# Cavia porcellus Uncharacterized protein (SLC12A4)

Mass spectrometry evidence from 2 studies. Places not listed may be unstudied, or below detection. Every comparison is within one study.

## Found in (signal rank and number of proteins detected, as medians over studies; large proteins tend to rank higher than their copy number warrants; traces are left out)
* sclera | rank 1200 of 6100 (1 study)
* choroid | rank 3000 of 6700 (1 study)

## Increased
* left ventricle free wall of guinea pig hearts; aortic constriction plus isoproterenol heart failure vs sham control: 1.5× (n=4)